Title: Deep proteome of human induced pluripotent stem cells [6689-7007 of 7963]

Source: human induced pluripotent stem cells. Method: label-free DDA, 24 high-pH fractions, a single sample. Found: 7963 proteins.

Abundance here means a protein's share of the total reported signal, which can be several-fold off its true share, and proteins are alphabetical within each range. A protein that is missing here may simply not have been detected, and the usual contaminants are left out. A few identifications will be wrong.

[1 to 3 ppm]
- AASDH Beta-alanine-activating enzyme
- ABCC10 ATP-binding cassette sub-family C member 10
- ABCD1 ATP-binding cassette sub-family D member 1
- ABCD4 Lysosomal cobalamin transporter ABCD4
- ABHD5 1-acylglycerol-3-phosphate O-acyltransferase ABHD5
- ABITRAM Protein Abitram
- ACOX3 Peroxisomal acyl-coenzyme A oxidase 3
- ACTMAP Actin maturation protease
- ADAM15 Disintegrin and metalloproteinase domain-containing protein 15
- ADAM9 Disintegrin and metalloproteinase domain-containing protein 9
- ADCY3 Adenylate cyclase type 3
- ADSS1 Adenylosuccinate synthetase isozyme 1
- AEN Apoptosis-enhancing nuclease
- ALDH1L1/ALDH1L2 Cytosolic 10-formyltetrahydrofolate dehydrogenase
- ANKRD11 Ankyrin repeat domain-containing protein 11
- ANKRD35 Ankyrin repeat domain-containing protein 35
- ANKRD54 Ankyrin repeat domain-containing protein 54
- AP1S3 AP-1 complex subunit sigma-3
- AP3B2 AP-3 complex subunit beta-2
- APBB2 Amyloid beta precursor protein binding family B member 2
- APOBEC3B DNA dC->dU-editing enzyme APOBEC-3B
- APOOL MICOS complex subunit MIC27
- ARHGAP10 Rho GTPase-activating protein 10
- ARHGAP21 Rho GTPase-activating protein 21
- ARHGAP39 Rho GTPase-activating protein 39
- ARHGEF19 Rho guanine nucleotide exchange factor 19
- ARHGEF26 Rho guanine nucleotide exchange factor 26
- ARHGEF6 Rho guanine nucleotide exchange factor 6
- ARPIN Arpin
- ASTN1 Astrotactin-1
- ATCAY Caytaxin
- ATP11B Phospholipid-transporting ATPase IF
- ATP9B Probable phospholipid-transporting ATPase IIB
- AVEN Cell death regulator Aven
- BAG4 BAG family molecular chaperone regulator 4
- BBS1 BBSome complex member BBS1
- BBS10 BBSome complex assembly protein BBS10
- BBS4 BBSome complex member BBS4
- BCL2L1 Bcl-2-like protein 1
- BCL9L B-cell CLL/lymphoma 9-like protein
- BEND4 BEN domain-containing protein 4
- BLOC1S3 Biogenesis of lysosome-related organelles complex 1 subunit 3
- BMPR1A Bone morphogenetic protein receptor type-1A
- BRINP1 BMP/retinoic acid-inducible neural-specific protein 1
- BTBD9 BTB/POZ domain-containing protein 9
- C1GALT1C1 C1GALT1-specific chaperone 1
- CA11 Carbonic anhydrase-related protein 11
- CACNB3 Voltage-dependent L-type calcium channel subunit beta-3
- CALB2 Calretinin
- CBR4 3-oxoacyl-[acyl-carrier-protein] reductase
- CCDC14 Coiled-coil domain-containing protein 14
- CCDC43 Coiled-coil domain-containing protein 43
- CCDC71 Coiled-coil domain-containing protein 71
- CCDC8 Coiled-coil domain-containing protein 8
- CDC14A Dual specificity protein phosphatase CDC14A
- CDC25B M-phase inducer phosphatase 2
- CDC42EP1 Cdc42 effector protein 1
- CELSR3 Cadherin EGF LAG seven-pass G-type receptor 3
- CENPQ Centromere protein Q
- CEP152 Centrosomal protein of 152 kDa
- CEP63 Centrosomal protein of 63 kDa
- CEP70 Centrosomal protein of 70 kDa
- CEP83 Centrosomal protein of 83 kDa
- CERK Ceramide kinase
- CHD9 Chromodomain-helicase-DNA-binding protein 9
- CHMP1A Charged multivesicular body protein 1a
- CHMP3 Charged multivesicular body protein 3
- CHST12 Carbohydrate sulfotransferase 12
- CHST13 Carbohydrate sulfotransferase 13
- CLSTN3 Calsyntenin-3
- CLTCL1 Clathrin heavy chain 2
- CNST Consortin
- CNTRL Centriolin
- CPNE7 Copine-7
- CTU2 Cytoplasmic tRNA 2-thiolation protein 2
- CYGB Cytoglobin
- DAP Death-associated protein 1
- DEF8 Differentially expressed in FDCP 8 homolog
- DENND11 DENN domain-containing protein 11
- DEPDC1 DEP domain-containing protein 1A
- DLGAP1 Disks large-associated protein 1
- DLGAP4 Disks large-associated protein 4
- DMAC1 Distal membrane-arm assembly complex protein 1
- DNHD1 Dynein heavy chain domain-containing protein 1
- DUS1L tRNA-dihydrouridine(16/17) synthase [NAD(P)(+)]-like
- DXO Decapping and exoribonuclease protein
- E2F4 Transcription factor E2F4
- EDEM2 ER degradation-enhancing alpha-mannosidase-like protein 2
- EFHD1 EF-hand domain-containing protein D1
- EGFR Epidermal growth factor receptor
- EID2 EP300-interacting inhibitor of differentiation 2
- ELF2 ETS-related transcription factor Elf-2
- EMILIN3 EMILIN-3
- ENOSF1 Mitochondrial enolase superfamily member 1
- EPHB2 Ephrin type-B receptor 2
- ESCO2 N-acetyltransferase ESCO2
- ETV4 ETS translocation variant 4
- FAM117A Protein FAM117A
- FAM221A Protein FAM221A
- FAM83B Protein FAM83B
- FANCE Fanconi anemia group E protein
- FBXO3 F-box only protein 3
- FBXW8 F-box/WD repeat-containing protein 8
- FCGRT IgG receptor FcRn large subunit p51
- FEM1A Protein fem-1 homolog A
- FKBP9 Peptidyl-prolyl cis-trans isomerase FKBP9
- FOXD3 Forkhead box protein D3
- FOXRED2 FAD-dependent oxidoreductase domain-containing protein 2
- FRMD5 FERM domain-containing protein 5
- FUT1 Galactoside alpha-(1,2)-fucosyltransferase 1
- FUT10 GDP-fucose protein O-fucosyltransferase 3
- FYTTD1 UAP56-interacting factor
- FZD3 Frizzled-3
- GAL3ST3 Galactose-3-O-sulfotransferase 3
- GALNT10 Polypeptide N-acetylgalactosaminyltransferase 10
- GAREM1 GRB2-associated and regulator of MAPK protein 1
- GARRE1 Granule associated Rac and RHOG effector protein 1
- GBA2 Non-lysosomal glucosylceramidase
- GCNT2 N-acetyllactosaminide beta-1,6-N-acetylglucosaminyl-transferase
- GOLGA7 Golgin subfamily A member 7
- GORAB RAB6-interacting golgin
- GPC6 Glypican-6
- GPM6B Neuronal membrane glycoprotein M6-b
- GRTP1 Growth hormone-regulated TBC protein 1
- HABP4 Intracellular hyaluronan-binding protein 4
- HACE1 E3 ubiquitin-protein ligase HACE1
- HAGHL Hydroxyacylglutathione hydrolase-like protein
- HCLS1 Hematopoietic lineage cell-specific protein
- HERPUD2 Homocysteine-responsive endoplasmic reticulum-resident ubiquitin-like domain member 2 protein
- HOMER2 Homer protein homolog 2
- HSPA12B Heat shock 70 kDa protein 12B
- IFNGR1 Interferon gamma receptor 1
- IKZF5 Zinc finger protein Pegasus
- ITPKC Inositol-trisphosphate 3-kinase C
- JMJD4 2-oxoglutarate and iron-dependent oxygenase JMJD4
- JMJD6 Bifunctional arginine demethylase and lysyl-hydroxylase JMJD6
- KBTBD2 Kelch repeat and BTB domain-containing protein 2
- KIAA1549 UPF0606 protein KIAA1549
- KIAA1586 E3 SUMO-protein ligase KIAA1586
- KLHDC2 Kelch domain-containing protein 2
- KLHL9 Kelch-like protein 9
- KRT7 Keratin, type II cytoskeletal 7
- LAGE3 EKC/KEOPS complex subunit LAGE3
- LAMTOR2 Ragulator complex protein LAMTOR2
- LARP1B La-related protein 1B
- LENG1 Leukocyte receptor cluster member 1
- LIN9 Protein lin-9 homolog
- LIPT1 Lipoyl amidotransferase LIPT1, mitochondrial
- LPCAT3 Lysophospholipid acyltransferase 5
- LRCH2 Leucine-rich repeat and calponin homology domain-containing protein 2
- LRRC28 Leucine-rich repeat-containing protein 28
- MACC1 Metastasis-associated in colon cancer protein 1
- MAN2C1 Alpha-mannosidase 2C1
- MANEA Glycoprotein endo-alpha-1,2-mannosidase
- MAP3K20 Mitogen-activated protein kinase kinase kinase 20
- MAPK13 Mitogen-activated protein kinase 13
- MAPK8IP3 C-Jun-amino-terminal kinase-interacting protein 3
- MARK1 Serine/threonine-protein kinase MARK1
- MARVELD3 MARVEL domain-containing protein 3
- MEAF6 Chromatin modification-related protein MEAF6
- MED11 Mediator of RNA polymerase II transcription subunit 11
- MED26 Mediator of RNA polymerase II transcription subunit 26
- METTL25 Probable methyltransferase-like protein 25
- MIS12 Protein MIS12 homolog
- MMP14 Matrix metalloproteinase-14
- MMP15 Matrix metalloproteinase-15
- MOCS2 Molybdopterin synthase catalytic subunit
- MOSPD1 Motile sperm domain-containing protein 1
- MT-ATP8 ATP synthase F(0) complex subunit 8
- MTHFR Methylenetetrahydrofolate reductase (NADPH)
- MYOF Myoferlin
- MYORG Myogenesis-regulating glycosidase
- NAA30 N-alpha-acetyltransferase 30
- NCAM1 Neural cell adhesion molecule 1
- NFKBIE NF-kappa-B inhibitor epsilon
- NHSL2 NHS-like protein 2
- NME6 Nucleoside diphosphate kinase 6
- NR2C2AP Nuclear receptor 2C2-associated protein
- NR3C1 Glucocorticoid receptor
- NR6A1 Nuclear receptor subfamily 6 group A member 1
- NTHL1 Endonuclease III-like protein 1
- OSBPL6 Oxysterol-binding protein-related protein 6
- OSTF1 Osteoclast-stimulating factor 1
- OXLD1 Oxidoreductase-like domain-containing protein 1
- PALB2 Partner and localizer of BRCA2
- PCDH7 Protocadherin-7
- PCDHA4 Protocadherin alpha-4
- PCDHB2 Protocadherin beta-2
- PCDHGC4 Protocadherin gamma-C4
- PDE9A High affinity cGMP-specific 3',5'-cyclic phosphodiesterase 9A
- PDXP Chronophin
- PEAK1 Inactive tyrosine-protein kinase PEAK1
- PEX16 Peroxisomal membrane protein PEX16
- PHACTR1 Phosphatase and actin regulator 1
- PHLPP2 PH domain leucine-rich repeat-containing protein phosphatase 2
- PIAS3 E3 SUMO-protein ligase PIAS3
- PLEKHA1 Pleckstrin homology domain-containing family A member 1
- PLEKHH1 Pleckstrin homology domain-containing family H member 1
- PLEKHM1 Pleckstrin homology domain-containing family M member 1
- PLPPR3 Phospholipid phosphatase-related protein type 3
- PLXND1 Plexin-D1
- PMAIP1 Phorbol-12-myristate-13-acetate-induced protein 1
- PMM1 Phosphomannomutase 1
- PPP1R1B Protein phosphatase 1 regulatory subunit 1B
- PPP2R2D Serine/threonine-protein phosphatase 2A 55 kDa regulatory subunit B delta isoform
- PPP4R4 Serine/threonine-protein phosphatase 4 regulatory subunit 4
- PRIMPOL DNA-directed primase/polymerase protein
- PRPF40B Pre-mRNA-processing factor 40 homolog B
- PTGR2 Prostaglandin reductase 2
- PTPN4 Tyrosine-protein phosphatase non-receptor type 4
- PXYLP1 2-phosphoxylose phosphatase 1
- RAB27A/RAB27B Ras-related protein Rab-27A
- RAB43 Ras-related protein Rab-43
- RAB6B Ras-related protein Rab-6B
- RABL2B/RABL2A Rab-like protein 2B
- RALB Ras-related protein Ral-B
- RFK Riboflavin kinase
- RHOF Rho-related GTP-binding protein RhoF
- RIPOR1 Rho family-interacting cell polarization regulator 1
- RMND5B E3 ubiquitin-protein transferase RMND5B
- RND2 Rho-related GTP-binding protein RhoN
- RNF168 E3 ubiquitin-protein ligase RNF168
- RNFT1 E3 ubiquitin-protein ligase RNFT1
- RPP38 Ribonuclease P protein subunit p38
- RPS6KC1 Ribosomal protein S6 kinase delta-1
- RSL24D1 Probable ribosome biogenesis protein RLP24
- RTN2 Reticulon-2
- RUFY2 RUN and FYVE domain-containing protein 2
- RUNDC1 RUN domain-containing protein 1
- SAPCD2 Suppressor APC domain-containing protein 2
- SCIN Scinderin
- SEC11C Signal peptidase complex catalytic subunit SEC11C
- SELENOM Selenoprotein M
- SEMA3A Semaphorin-3A
- SERAC1 Protein SERAC1
- SERPINE2 Glia-derived nexin
- SH3KBP1 SH3 domain-containing kinase-binding protein 1
- SLC16A2 Monocarboxylate transporter 8
- SLC25A40 Mitochondrial glutathione transporter SLC25A40
- SLC35B4 Nucleotide sugar transporter SLC35B4
- SLC5A3 Sodium/myo-inositol cotransporter
- SLC9A8 Sodium/hydrogen exchanger 8
- SMARCA2 SWI/SNF-related matrix-associated actin-dependent regulator of chromatin subfamily A member 2
- SNX30 Sorting nexin-30
- SP110 Sp110 nuclear body protein
- SPIN4 Spindlin-4
- SPRY2 Protein sprouty homolog 2
- SRGAP3 SLIT-ROBO Rho GTPase-activating protein 3
- SRSF4 Serine/arginine-rich splicing factor 4
- SSX2IP Afadin- and alpha-actinin-binding protein
- ST6GALNAC4 Alpha-N-acetyl-neuraminyl-2,3-beta-galactosyl-1,3-N-acetyl-galactosaminide alpha-2,6-sialyltransferase
- STAMBPL1 AMSH-like protease
- STIL SCL-interrupting locus protein
- STX12 Syntaxin-12
- SUCO SUN domain-containing ossification factor
- SUMF2 Inactive C-alpha-formylglycine-generating enzyme 2
- SYNE1 Nesprin-1
- SYT3/SYT9 Synaptotagmin-3
- TBC1D10B TBC1 domain family member 10B
- TBC1D7 TBC1 domain family member 7
- TCEAL9 Transcription elongation factor A protein-like 9
- TCTN2 Tectonic-2
- TCTN3 Tectonic-3
- TFAP2C Transcription factor AP-2 gamma
- THUMPD2 U6 snRNA (guanine-N(2))-methyltransferase THUMPD2
- TMEM132B Transmembrane protein 132B
- TMEM143 Transmembrane protein 143
- TMEM165 Putative divalent cation/proton antiporter TMEM165
- TMLHE Trimethyllysine dioxygenase, mitochondrial
- TMUB2 Transmembrane and ubiquitin-like domain-containing protein 2
- TNFAIP2 Tumor necrosis factor alpha-induced protein 2
- TNFSF11 Tumor necrosis factor ligand superfamily member 11
- TNIP1 TNFAIP3-interacting protein 1
- TNRC6C Trinucleotide repeat-containing gene 6C protein
- TPCN1 Two pore channel protein 1
- TSC22D2 TSC22 domain family protein 2
- TTC12 Tetratricopeptide repeat protein 12
- TTC23 Tetratricopeptide repeat protein 23
- TTC3 E3 ubiquitin-protein ligase TTC3
- TUBE1 Tubulin epsilon chain
- TUFT1 Tuftelin
- UBAC2 Ubiquitin-associated domain-containing protein 2
- UBL5 Ubiquitin-like protein 5
- UBN1 Ubinuclein-1
- UPF3A Regulator of nonsense transcripts 3A
- USP38 Ubiquitin carboxyl-terminal hydrolase 38
- VAMP4 Vesicle-associated membrane protein 4
- VASH2 Tubulinyl-Tyr carboxypeptidase 2
- WASH6P/WASH3P/WASH2P/… WAS protein family homolog 6
- WWP1 NEDD4-like E3 ubiquitin-protein ligase WWP1
- XPA DNA repair protein complementing XP-A cells
- YBX2 Y-box-binding protein 2
- YOD1 Ubiquitin thioesterase OTU1
- YY1AP1 YY1-associated protein 1
- ZBTB10 Zinc finger and BTB domain-containing protein 10
- ZBTB33 Transcriptional regulator Kaiso
- ZBTB34 Zinc finger and BTB domain-containing protein 34
- ZBTB48 Zinc finger and BTB domain-containing protein 48
- ZCCHC4 rRNA N(6)-adenosine-methyltransferase ZCCHC4
- ZMAT2 Zinc finger matrin-type protein 2
- ZNF136 Zinc finger protein 136
- ZNF253 Zinc finger protein 253
- ZNF302 Zinc finger protein 302
- ZNF354C Zinc finger protein 354C
- ZNF408 Zinc finger protein 408
- ZNF426 Zinc finger protein 426
- ZNF490 Zinc finger protein 490
- ZNF561 Zinc finger protein 561
- ZNF624 Zinc finger protein 624
- ZNF625 Zinc finger protein 625
- ZNF628 Zinc finger protein 628
- ZNF701 Zinc finger protein 701
- ZNF71 Endothelial zinc finger protein induced by tumor necrosis factor alpha
- ZNF711 Zinc finger protein 711
- ZNF740 Zinc finger protein 740
- ZNF749 Zinc finger protein 749
- ZNF85 Zinc finger protein 85
- ZSCAN12 Zinc finger and SCAN domain-containing protein 12
- ZSCAN26 Zinc finger and SCAN domain-containing protein 26